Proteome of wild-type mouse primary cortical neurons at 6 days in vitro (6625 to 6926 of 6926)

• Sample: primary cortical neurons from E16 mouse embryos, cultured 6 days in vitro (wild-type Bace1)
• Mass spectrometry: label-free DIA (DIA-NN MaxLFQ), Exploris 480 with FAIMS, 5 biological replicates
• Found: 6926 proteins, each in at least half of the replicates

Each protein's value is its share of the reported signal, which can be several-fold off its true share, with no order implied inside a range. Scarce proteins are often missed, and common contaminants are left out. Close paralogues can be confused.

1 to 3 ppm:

| Symbol | Accession | Name |
| --- | --- | --- |
| Abcg2 | Q7TMS5 | Broad substrate specificity ATP-binding cassette transporter ABCG2 |
| Abhd2 | Q9QXM0 | Monoacylglycerol lipase ABHD2 |
| Adamts1 | P97857 | A disintegrin and metalloproteinase with thrombospondin motifs 1 |
| Afg2b | A0A7N9VSG0 | ATPase family gene 2 protein homolog B |
| Akap11 | E9Q777 | A kinase (PRKA) anchor protein 11 |
| Akr1b8 | P45377 | Aldose reductase-related protein 2 |
| Alg1 | Q921Q3 | Chitobiosyldiphosphodolichol beta-mannosyltransferase |
| Ankrd10 | Q99LW0 | Ankyrin repeat domain-containing protein 10 |
| Antxr1 | Q9CZ52 | Anthrax toxin receptor 1 |
| Ark2n | Q8BH50 | Protein ARK2N |
| Asb3 | Q9WV72 | Ankyrin repeat and SOCS box protein 3 |
| B3gat3 | P58158 | Galactosylgalactosylxylosylprotein 3-beta-glucuronosyltransferase 3 |
| Bach2 | P97303 | Transcription regulator protein BACH2 |
| Bbs9 | Q811G0 | Protein PTHB1 |
| Bicra | F8VPZ9 | BRD4-interacting chromatin-remodeling complex-associated protein |
| Capn1 | O35350 | Calpain-1 catalytic subunit |
| Ccn1 | P18406 | CCN family member 1 |
| Ccnd1 | P25322 | G1/S-specific cyclin-D1 |
| Cdk5r2 | O35926 | Cyclin-dependent kinase 5 activator 2 |
| Cep20 | Q9CZS3 | Centrosomal protein 20 |
| Cept1 | Q8BGS7 | Choline/ethanolaminephosphotransferase 1 |
| Cers5 | Q9D6K9 | Ceramide synthase 5 |
| Chac2 | Q9CQG1 | Putative glutathione-specific gamma-glutamylcyclotransferase 2 |
| Chchd7 | Q8K2Q5 | Coiled-coil-helix-coiled-coil-helix domain-containing protein 7 |
| Chfr | Q810L3 | E3 ubiquitin-protein ligase CHFR |
| Cit | P49025 | Citron Rho-interacting kinase |
| Ckap2 | Q3V1H1 | Cytoskeleton-associated protein 2 |
| Cmss1 | Q9CZT6 | Protein CMSS1 |
| Col6a5 | A6H584 | Collagen alpha-5(VI) chain |
| Cpeb3/Cpeb2 | Q7TN99 | Cytoplasmic polyadenylation element-binding protein 3 |
| Cracdl | E9Q3M9 | Capping protein-inhibiting regulator of actin-like |
| Ctnnal1 | O88327 | Alpha-catulin |
| Cyp4f16 | Q99N17 | Cytochrome P450 CYP4F16 |
| Dcaf13 | Q6PAC3 | DDB1- and CUL4-associated factor 13 |
| Ddx54 | Q8K4L0 | ATP-dependent RNA helicase DDX54 |
| Dhx34 | Q9DBV3 | Probable ATP-dependent RNA helicase DHX34 |
| Dlgap2 | Q8BJ42 | Disks large-associated protein 2 |
| Eif2ak4 | Q9QZ05 | eIF-2-alpha kinase GCN2 |
| Ephb6 | O08644 | Ephrin type-B receptor 6 |
| Ercc5 | P35689 | DNA excision repair protein ERCC-5 |
| Esyt1 | Q3U7R1 | Extended synaptotagmin-1 |
| Fas | P25446 | Tumor necrosis factor receptor superfamily member 6 |
| Faxc | Q3UMF9 | Failed axon connections homolog |
| Fbxo9 | Q8BK06 | F-box only protein 9 |
| Fcho1 | Q8K285 | F-BAR domain only protein 1 |
| Fgf13 | P70377 | Fibroblast growth factor 13 |
| Fkbp1b | Q9Z2I2 | Peptidyl-prolyl cis-trans isomerase FKBP1B |
| Fmn2 | Q9JL04 | Formin-2 |
| Frs3 | Q91WJ0 | Fibroblast growth factor receptor substrate 3 |
| Fst | P47931 | Follistatin |
| Fut9 | O88819 | 4-galactosyl-N-acetylglucosaminide 3-alpha-L-fucosyltransferase 9 |
| Galns | Q571E4 | N-acetylgalactosamine-6-sulfatase |
| Gnl3 | Q8CI11 | Guanine nucleotide-binding protein-like 3 |
| Gpr155 | A2AWR3 | Lysosomal cholesterol signaling protein |
| Gprin2 | A0A2I3BRN2 | G protein-regulated inducer of neurite outgrowth 2 |
| Grtp1 | Q9D3N8 | Growth hormone-regulated TBC protein 1 |
| Hal | P35492 | Histidine ammonia-lyase |
| Hcn2 | O88703 | Potassium/sodium hyperpolarization-activated cyclic nucleotide-gated channel 2 |
| Heatr5a | Q5PRF0 | HEAT repeat-containing protein 5A |
| Herc3 | A6H6S0 | Hect domain and RLD 3 |
| Hirip3 | Q8BLH7 | HIRA-interacting protein 3 |
| Hivep1 | Q03172 | Zinc finger protein 40 |
| Ifngr2 | Q63953 | Ifngr2 protein |
| Iftap | Q9CQI4 | Intraflagellar transport-associated protein |
| Inpp5j | P59644 | Phosphatidylinositol 4,5-bisphosphate 5-phosphatase A |
| Inpp5k | Q8C5L6 | Inositol polyphosphate 5-phosphatase K |
| Ints8 | Q80V86 | Integrator complex subunit 8 |
| Islr | Q6GU68 | Immunoglobulin superfamily containing leucine-rich repeat protein |
| Jag2 | Q9QYE5 | Protein jagged-2 |
| Jph3 | Q9ET77 | Junctophilin-3 |
| Kctd16 | Q5DTY9 | BTB/POZ domain-containing protein KCTD16 |
| Kifc2 | O08672 | Kinesin-like protein KIFC2 |
| Klhl14 | Q69ZK5 | Kelch-like protein 14 |
| Klhl29 | Q80T74 | Kelch-like protein 29 |
| Kptn | Q8VCX6 | KICSTOR complex protein kaptin |
| Lhfpl6 | Q8BM86 | LHFPL tetraspan subfamily member 6 protein |
| Lpar4 | Q8BLG2 | Lysophosphatidic acid receptor 4 |
| Lrrc4c | Q8C031 | Leucine-rich repeat-containing protein 4C |
| Luzp2 | Q8BGY3 | Leucine zipper protein 2 |
| Lzts3 | A2AHG0 | Leucine zipper putative tumor suppressor 3 |
| Man1c1 | Q6NXK9 | alpha-1,2-Mannosidase |
| Maneal | Q6P1J0 | Glycoprotein endo-alpha-1,2-mannosidase-like protein |
| Map3k9 | Q3U1V8 | Mitogen-activated protein kinase kinase kinase 9 |
| Mctp1 | E9PV86 | Multiple C2 and transmembrane domain-containing protein 1 |
| Mdp1 | Q9D967 | Magnesium-dependent phosphatase 1 |
| Med11 | Q9D8C6 | Mediator of RNA polymerase II transcription subunit 11 |
| Mme | Q61391 | Neprilysin |
| Mrpl33 | Q9CQP0 | Large ribosomal subunit protein bL33m |
| Mrpl48 | Q8JZS9 | Large ribosomal subunit protein mL48 |
| Mtus2 | Q3UHD3 | Microtubule-associated tumor suppressor candidate 2 homolog |
| Nat9 | Q3UG98 | Alpha/beta-tubulin-N-acetyltransferase 9 |
| Nav2 | E9Q842 | Neuron navigator 2 |
| Nbn | Q9R207 | Nibrin |
| Ncoa7 | Q6DFV7 | Nuclear receptor coactivator 7 |
| Nek3 | Q9R0A5 | Serine/threonine-protein kinase Nek3 |
| Ngdn | Q9DB96 | Neuroguidin |
| Nr2e1 | Q64104 | Nuclear receptor subfamily 2 group E member 1 |
| Otud1 | Q9CUB6 | OTU domain-containing protein 1 |
| Otud7a | Q8R554 | OTU domain-containing protein 7A |
| Pafah2 | Q8VDG7 | Platelet-activating factor acetylhydrolase 2, cytoplasmic |
| Paip2b | Q91W45 | Polyadenylate-binding protein-interacting protein 2B |
| Pcnx1 | Q9QYC1 | Pecanex-like protein 1 |
| Pcsk2 | P21661 | Neuroendocrine convertase 2 |
| Phip | Q8VDD9 | PH-interacting protein |
| Pik3c2a | Q61194 | Phosphatidylinositol 4-phosphate 3-kinase C2 domain-containing subunit alpha |
| Plekha1 | Q8BUL6 | Pleckstrin homology domain-containing family A member 1 |
| Plekho1 | Q9JIY0 | Pleckstrin homology domain-containing family O member 1 |
| Plekho2 | Q8K124 | Pleckstrin homology domain-containing family O member 2 |
| Pml | Q60953 | Protein PML |
| Pnisr | A2AJT4 | Arginine/serine-rich protein PNISR |
| Polr1a | O35134 | DNA-directed RNA polymerase I subunit RPA1 |
| Ppp2r3a | B2RXC8 | 3222402P14Rik protein |
| Prag1 | Q571I4 | Inactive tyrosine-protein kinase PRAG1 |
| Prdm2 | A2A7B5 | PR domain-containing 2, with ZNF domain |
| Prodh | Q9WU79 | Proline dehydrogenase 1, mitochondrial |
| Psen2 | Q61144 | Presenilin-2 |
| Pum3 | Q8BKS9 | Pumilio homolog 3 |
| Pxmp2 | P42925 | Peroxisomal membrane protein 2 |
| Q8BGC1 | Q8BGC1 | UPF0489 protein C5orf22 homolog |
| Q8K039 | Q8K039 | Uncharacterized protein KIAA1143 homolog |
| Rab43 | Q8CG50 | Ras-related protein Rab-43 |
| Radil | Q69Z89 | Ras-associating and dilute domain-containing protein |
| Rbm11 | Q80YT9 | Splicing regulator RBM11 |
| Rbm28 | Q8CGC6 | RNA-binding protein 28 |
| Retreg1 | Q8VE91 | Reticulophagy regulator 1 |
| Rgl2 | Q61193 | Ral guanine nucleotide dissociation stimulator-like 2 |
| Ric3 | Q8BPM6 | Protein RIC-3 |
| Rigi | Q6Q899 | Antiviral innate immune response receptor RIG-I |
| Rimklb | Q80WS1 | Beta-citrylglutamate synthase B |
| Ripk1 | Q60855 | Receptor-interacting serine/threonine-protein kinase 1 |
| Rnf115 | Q9D0C1 | E3 ubiquitin-protein ligase RNF115 |
| Rnf31 | Q924T7 | E3 ubiquitin-protein ligase RNF31 |
| rp9 | P97762 | Retinitis pigmentosa 9 protein homolog |
| Rplp1 | P47955 | Large ribosomal subunit protein P1 |
| Rps6ka6 | Q7TPS0 | Ribosomal protein S6 kinase alpha-6 |
| Rsph1 | Q8VIG3 | Radial spoke head 1 homolog |
| Rsrc1 | Q9DBU6 | Serine/Arginine-related protein 53 |
| Runx1t1 | Q61909 | Protein CBFA2T1 |
| Rusc2 | Q80U22 | AP-4 complex accessory subunit RUSC2 |
| Samd10 | Q7TST3 | Sterile alpha motif domain-containing protein 10 |
| Sbk1 | Q8QZX0 | Serine/threonine-protein kinase SBK1 |
| Scd2/Scd1 | P13011 | Stearoyl-CoA desaturase 2 |
| Sema6b | O54951 | Semaphorin-6B |
| Shq1 | Q7TMX5 | Protein SHQ1 homolog |
| Sirt3 | Q8R104 | NAD-dependent protein deacetylase sirtuin-3 |
| Slc1a5 | P51912 | Neutral amino acid transporter B(0) |
| Slc20a2 | Q80UP8 | Sodium-dependent phosphate transporter 2 |
| Slc27a3 | O88561 | Long-chain fatty acid transport protein 3 |
| Slc7a8 | Q9QXW9 | Large neutral amino acids transporter small subunit 2 |
| Sncaip | Q99ME3 | Synphilin-1 |
| Spata2 | Q8K004 | Spermatogenesis-associated protein 2 |
| Spry2 | Q9QXV8 | Protein sprouty homolog 2 |
| Srl | Q7TQ48 | Sarcalumenin |
| St3gal4 | Q91Y74 | CMP-N-acetylneuraminate-beta-galactosamide-alpha-2,3-sialyltransferase 4 |
| St6galnac5 | Q9QYJ1 | Alpha-N-acetylgalactosaminide alpha-2,6-sialyltransferase 5 |
| Stard5 | Q9EPQ7 | StAR-related lipid transfer protein 5 |
| Supt7l | Q9CZV5 | STAGA complex 65 subunit gamma |
| Tbc1d2b | Q3U0J8 | TBC1 domain family member 2B |
| Tead1 | P30051 | Transcriptional enhancer factor TEF-1 |
| Tlcd3b | Q7TNV1 | Ceramide synthase |
| Tmem41b | Q8K1A5 | Transmembrane protein 41B |
| Topbp1 | Q6ZQF0 | DNA topoisomerase 2-binding protein 1 |
| Tor2a | Q8R1J9 | Torsin-2A |
| Tpst1 | O70281 | Protein-tyrosine sulfotransferase 1 |
| Traf2 | P39429 | TNF receptor-associated factor 2 |
| Tram1l1 | Q8QZR0 | Translocating chain-associated membrane protein 1-like 1 |
| Trim36 | Q80WG7 | E3 ubiquitin-protein ligase Trim36 |
| Trpc4 | Q9QUQ5 | Short transient receptor potential channel 4 |
| Tyw1 | Q8BJM7 | S-adenosyl-L-methionine-dependent tRNA 4-demethylwyosine synthase TYW1 |
| Uhrf1 | Q8VDF2 | E3 ubiquitin-protein ligase UHRF1 |
| Ulk2 | Q9QY01 | Serine/threonine-protein kinase ULK2 |
| Upf3b | Q3ULL6 | UPF3 regulator of nonsense transcripts homolog B (yeast) |
| Usp25 | P57080 | Ubiquitin carboxyl-terminal hydrolase 25 |
| Usp35 | M0QWN7 | Ubiquitin-specific peptidase 35 |
| Utp14a | Q640M1 | U3 small nucleolar RNA-associated protein 14 homolog A |
| Vash2 | Q8C5G2 | Tubulinyl-Tyr carboxypeptidase 2 |
| Vasn | Q9CZT5 | Vasorin |
| Vps72 | Q62481 | Vacuolar protein sorting-associated protein 72 homolog |
| Vrk3 | Q8K3G5 | Serine/threonine-protein kinase VRK3 |
| Wdtc1 | Q80ZK9 | WD and tetratricopeptide repeats protein 1 |
| Wwtr1 | Q9EPK5 | WW domain-containing transcription regulator protein 1 |
| Yae1d1 | Q9DAY6 | Yae1 domain-containing 1 |
| Zbtb21 | E9Q444 | Zinc finger and BTB domain-containing 21 |
| Zcchc14 | Q8VIG0 | Zinc finger CCHC domain-containing protein 14 |
| Zdhhc6 | Q9CPV7 | Palmitoyltransferase ZDHHC6 |
| Zfp292 | Q9Z2U2 | Zinc finger protein 292 |
| Zfp869 | Q9DC47 | Zinc finger protein 869 |
| Zkscan1 | Q8BGS3 | Zinc finger protein with KRAB and SCAN domains 1 |
| Zkscan3 | Q91VW9 | Zinc finger protein with KRAB and SCAN domains 3 |
| Znf185 | Q62394 | Zinc finger protein 185 |
| Znf280c | Q6P3Y5 | Zinc finger protein 280C |
| Znf462 | B1AWL2 | Zinc finger protein 462 |
| Znf513 | Q6PD29 | Zinc finger protein 513 |

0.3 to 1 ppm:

| Gene | Accession | Protein |
| --- | --- | --- |
| 2610044O15Rik8 | A0A087WRJ1 | RIKEN cDNA 2610044O15 gene |
| Adam11 | Q9R1V4 | Disintegrin and metalloproteinase domain-containing protein 11 |
| Adcyap1r1 | P70205 | Pituitary adenylate cyclase-activating polypeptide type I receptor |
| Akap6 | E9Q9K8 | A kinase (PRKA) anchor protein 6 |
| Alpl | P09242 | Alkaline phosphatase, tissue-nonspecific isozyme |
| Amer1 | Q7TS75 | APC membrane recruitment protein 1 |
| Amot | Q8VHG2 | Angiomotin |
| Ank1 | Q02357 | Ankyrin-1 |
| Arhgap42 | B2RQE8 | Rho GTPase-activating protein 42 |
| Arhgef10 | Q8C033 | Rho guanine nucleotide exchange factor 10 |
| Bcas1 | Q80YN3 | Breast carcinoma-amplified sequence 1 homolog |
| Bmi1 | P25916 | Polycomb complex protein BMI-1 |
| Caly | Q9DCA7 | Neuron-specific vesicular protein calcyon |
| Casp2 | P29594 | Caspase-2 |
| Ccdc92b | Q5SUE3 | Coiled-coil domain-containing 92B |
| Ccnb1 | P24860 | G2/mitotic-specific cyclin-B1 |
| Celsr1 | O35161 | Cadherin EGF LAG seven-pass G-type receptor 1 |
| Cntn3 | Q07409 | Contactin-3 |
| Csnk1g3 | Q8C4X2 | Casein kinase I isoform gamma-3 |
| Cstpp1 | Q8BHR8 | Centriolar satellite-associated tubulin polyglutamylase complex regulator 1 |
| Dcp1b | Q3U564 | mRNA-decapping enzyme 1B |
| Ddx56 | Q9D0R4 | Probable ATP-dependent RNA helicase DDX56 |
| Dgkq | Q6P5E8 | Diacylglycerol kinase theta |
| Dnaaf2 | Q8BPI1 | Protein kintoun |
| Dync2i1 | Q8C761 | Cytoplasmic dynein 2 intermediate chain 1 |
| Elovl1 | Q9JLJ5 | Very long chain fatty acid elongase 1 |
| Enox1 | Q8BHR2 | Ecto-NOX disulfide-thiol exchanger 1 |
| Eogt | Q8BYW9 | EGF domain-specific O-linked N-acetylglucosamine transferase |
| Esf1 | Q3V1V3 | ESF1 homolog |
| Fam151b | D3YUE4 | Protein FAM151B |
| Fbxo25 | Q9D2Y6 | F-box only protein 25 |
| Frmpd4 | A2AFR3 | FERM and PDZ domain-containing protein 4 |
| Fuom | Q8R2K1 | Fucose mutarotase |
| Gramd2b | Q6PEM6 | GRAM domain-containing protein 2B |
| Hace1 | Q3U0D9 | E3 ubiquitin-protein ligase HACE1 |
| Hacl1 | Q9QXE0 | 2-hydroxyacyl-CoA lyase 1 |
| Ints2 | Q80UK8 | Integrator complex subunit 2 |
| Intu | Q059U7 | Protein inturned |
| Itga8 | A2ARA8 | Integrin alpha-8 |
| Kif26b | Q7TNC6 | Kinesin-like protein KIF26B |
| Kirrel3 | Q8BR86 | Kin of IRRE-like protein 3 |
| Kndc1 | Q0KK55 | Kinase non-catalytic C-lobe domain-containing protein 1 |
| Lifr | P42703 | Leukemia inhibitory factor receptor |
| Lpl | P11152 | Lipoprotein lipase |
| Med12l | Q8BQM9 | Mediator of RNA polymerase II transcription subunit 12-like protein |
| Mgat4b | Q812F8 | Alpha-1,3-mannosyl-glycoprotein 4-beta-N-acetylglucosaminyltransferase B |
| Mgat5b | Q765H6 | Alpha-1,6-mannosylglycoprotein 6-beta-N-acetylglucosaminyltransferase B |
| Msh3 | P13705 | DNA mismatch repair protein Msh3 |
| Mt3 | P28184 | Metallothionein-3 |
| N4bp2 | F8VQG7 | NEDD4-binding protein 2 |
| Naf1 | Q3UMQ8 | H/ACA ribonucleoprotein complex non-core subunit NAF1 |
| Nap1l2 | P51860 | Nucleosome assembly protein 1-like 2 |
| Nt5m | Q8VCE6 | 5'(3')-deoxyribonucleotidase, mitochondrial |
| Orc4 | O88708 | Origin recognition complex subunit 4 |
| Pecr | Q99MZ7 | Peroxisomal trans-2-enoyl-CoA reductase |
| Phactr3 | Q8BYK5 | Phosphatase and actin regulator 3 |
| Pipox | Q9D826 | Peroxisomal sarcosine oxidase |
| Pknox2 | Q8BG99 | Homeobox protein PKNOX2 |
| Plaat3 | Q8R3U1 | Phospholipase A and acyltransferase 3 |
| Polrmt | Q8BKF1 | DNA-directed RNA polymerase, mitochondrial |
| Pop4 | Q9CR08 | Ribonuclease P protein subunit p29 |
| Ppp1r11 | Q8K1L5 | E3 ubiquitin-protein ligase PPP1R11 |
| Ptprn | Q60673 | Receptor-type tyrosine-protein phosphatase-like N |
| Q32M26 | Q32M26 | Uncharacterized protein C11orf87 homolog |
| Rab27b | Q99P58 | Ras-related protein Rab-27B |
| Rap2c | Q8BU31 | Ras-related protein Rap-2c |
| Rapgef5 | Q8C0Q9 | Rap guanine nucleotide exchange factor 5 |
| Rc3h1 | Q4VGL6 | Roquin-1 |
| Rcor2 | Q8C796 | REST corepressor 2 |
| Rgl1 | Q60695 | Ral guanine nucleotide dissociation stimulator-like 1 |
| Ror2 | Q9Z138 | Tyrosine-protein kinase transmembrane receptor ROR2 |
| Senp6 | Q6P7W0 | Sentrin-specific protease 6 |
| Skt | A2AQ25 | Sickle tail protein |
| Slc36a1 | Q8K4D3 | Proton-coupled amino acid transporter 1 |
| Slc45a4 | Q0P5V9 | Solute carrier family 45 member 4 |
| Slx4 | Q6P1D7 | Structure-specific endonuclease subunit SLX4 |
| Smpdl3b | P58242 | Acid sphingomyelinase-like phosphodiesterase 3b |
| Sox6 | P40645 | Transcription factor SOX-6 |
| Stk36 | Q69ZM6 | Serine/threonine-protein kinase 36 |
| Stx2 | Q00262 | Syntaxin-2 |
| Taf8 | Q9EQH4 | Transcription initiation factor TFIID subunit 8 |
| Thap12 | Q9CUX1 | 52 kDa repressor of the inhibitor of the protein kinase |
| Tmeff2 | Q9QYM9 | Tomoregulin-2 |
| Trim47 | Q8C0E3 | E3 ubiquitin-protein ligase TRIM47 |
| Trmt10a | Q8C1Z8 | tRNA methyltransferase 10 homolog A |
| Tubgcp6 | G5E8P0 | Gamma-tubulin complex component 6 |
| Txnl4b | Q8BUH1 | Thioredoxin-like protein 4B |
| Usp12 | Q9D9M2 | Ubiquitin carboxyl-terminal hydrolase 12 |
| Usp45 | Q8K387 | Ubiquitin carboxyl-terminal hydrolase 45 |
| Wipi1 | Q8R3E3 | WD repeat domain phosphoinositide-interacting protein 1 |
| Xpc | P51612 | DNA repair protein complementing XP-C cells homolog |
| Zdhhc9 | P59268 | Palmitoyltransferase ZDHHC9 |
| Zeb1/Zeb2 | Q64318 | Zinc finger E-box-binding homeobox 1 |
| Zfp334 | A2A4U6 | Zinc finger protein 334 |
| Zfp444 | Q3TDV8 | Zinc finger protein 444 |
| Zfp646 | Q6NV66 | Zinc finger protein 646 |
| Zrsr2/Zrsr2-ps1 | Q62377 | U2 small nuclear ribonucleoprotein auxiliary factor 35 kDa subunit-related protein 2 |

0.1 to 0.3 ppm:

| Gene | Accession | Protein name |
| --- | --- | --- |
| Asphd2 | Q80VP9 | Aspartate beta-hydroxylase domain-containing protein 2 |
| Ccnl1 | Q52KE7 | Cyclin-L1 |
| Cep120 | Q7TSG1 | Centrosomal protein of 120 kDa |
| Ddx24 | Q9ESV0 | ATP-dependent RNA helicase DDX24 |
| Etv6 | P97360 | Transcription factor ETV6 |
| Lrrc46 | Q9DAP0 | Leucine-rich repeat-containing protein 46 |
| Narf | Q9CYQ7 | Nuclear prelamin A recognition factor |
| Nol8 | Q3UHX0 | Nucleolar protein 8 |
| Npr3 | P70180 | Atrial natriuretic peptide receptor 3 |
| Ntn3 | Q9R1A3 | Netrin-3 |
| Sox4 | Q06831 | Transcription factor SOX-4 |
| Usp27x | Q8CEG8 | Ubiquitin carboxyl-terminal hydrolase 27 |